== Caenorhabditis elegans CELE_T23G7.3 (G-patch domain-containing protein) [Q22705] ==

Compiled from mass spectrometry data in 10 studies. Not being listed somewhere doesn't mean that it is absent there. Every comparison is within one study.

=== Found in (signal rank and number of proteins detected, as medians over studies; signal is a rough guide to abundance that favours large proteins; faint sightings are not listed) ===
- gonad [no. 1000 of 2500 (1 study)]
- young adult [no. 1700 of 5400 (1 study)]
- whole animal [no. 3000 of 5500 (2 studies, 2900 to 3100)]
- whole body [no. 3000 of 5100 (3 studies, 2200 to 3200)]

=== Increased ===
- ncl-1 RNAi vs control RNAi at adult day 6 — whole adult Caenorhabditis elegans worms fed E. coli HT115 — 1.8× (n=5)

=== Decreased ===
- UV-B (60 mJ/cm2, 6 h) vs mock treatment — whole L1 larvae of Caenorhabditis elegans (wild type N2) — 2.2× (n=5)
- UV-B (60 mJ/cm2, 6 h) vs mock treatment — whole L1 larvae of Caenorhabditis elegans lin-52(n771) mutants — 1.9× (n=5)
- ufd-3 mutant vs wild type — whole Caenorhabditis elegans worms — 1.7× (n=3)
- adult day 12 vs adult day 2, both control RNAi — whole adult Caenorhabditis elegans worms fed E. coli HT115 — 3.5× (n=5)
- cisplatin (300 ug/ml, 6 h) vs untreated, in sek-1 mutants — 1-day-old adult Caenorhabditis elegans sek-1 mutant worms — 1.6× (n=4)

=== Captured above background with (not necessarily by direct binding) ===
- TurboID::NPP-14 pull-down vs TurboID::PIE-1 3'UTR control — TurboID proximity-labelling pull-downs from adult Caenorhabditis elegans — 8.3× (n=3)

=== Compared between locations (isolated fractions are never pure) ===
- gonad vs intestine, tissue pooled from five worms — Caenorhabditis elegans — 6.7× higher (n=4)